Title: rfcA, replication factor C small subunit in Haloferax volcanii

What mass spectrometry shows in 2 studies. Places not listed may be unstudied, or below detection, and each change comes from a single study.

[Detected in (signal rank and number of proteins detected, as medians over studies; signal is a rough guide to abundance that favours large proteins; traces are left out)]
cultured cells  #150 of 2200 (1 study)

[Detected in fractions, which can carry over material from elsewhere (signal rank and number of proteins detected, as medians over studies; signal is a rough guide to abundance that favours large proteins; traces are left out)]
cultured cells, soluble fraction  #290 of 2200 (1 study)
cultured cells, membranes  #550 of 2200 (1 study)